## KOW domain-containing protein (J3QQQ9), Homo sapiens

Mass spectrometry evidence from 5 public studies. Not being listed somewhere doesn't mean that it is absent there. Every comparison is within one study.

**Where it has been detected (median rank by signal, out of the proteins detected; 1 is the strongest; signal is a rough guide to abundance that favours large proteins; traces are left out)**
* HepaRG cells; no. 640 of 2200 (1 study)
* ACH-3P cells; no. 700 of 2600 (1 study)
* Kasumi-1 cells; no. 1400 of 4200 (1 study)

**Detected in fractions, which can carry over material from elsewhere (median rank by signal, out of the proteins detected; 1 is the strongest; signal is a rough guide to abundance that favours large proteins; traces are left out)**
* kidney organoids, extracellular matrix; no. 280 of 3500 (1 study)

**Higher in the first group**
* ruxolitinib vs untreated, both in hypoxia (1% O2) [mitochondria isolated from human MCF-7 cells]: 4x